== Rattus norvegicus Mtfmt (Methionyl-tRNA formyltransferase, mitochondrial) [Q5I0C5] ==

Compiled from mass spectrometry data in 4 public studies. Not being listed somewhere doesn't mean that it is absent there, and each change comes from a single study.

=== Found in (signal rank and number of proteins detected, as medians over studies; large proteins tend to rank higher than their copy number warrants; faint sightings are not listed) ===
  heart; rank 3800 of 6500 (2 studies, 3700 to 4000)
  kidney tubules; rank 3900 of 5900 (1 study)
  frontal cortex; rank 4300 of 6700 (1 study)